Coronin (CORO7), Gallus gallus

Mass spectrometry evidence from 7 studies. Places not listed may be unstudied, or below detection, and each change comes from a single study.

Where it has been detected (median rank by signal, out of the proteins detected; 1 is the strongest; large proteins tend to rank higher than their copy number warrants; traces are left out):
- bursa of Fabricius (Gallus gallus with Reticuloendotheliosis virus) [#990 of 5600 (1 study)]
- brain [#1900 of 6300 (1 study)]
- DT40 cells [#1600 of 4100 (1 study)]
- midbrain [#2500 of 5800 (1 study)]
- liver [#2400 of 5300 (1 study)]
- chondrogenic micromass culture [#3400 of 5900 (1 study)]

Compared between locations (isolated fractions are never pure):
- migrasomes (trypsin) vs cell body [Gallus gallus embryo cells]: 1.4× higher (n=2)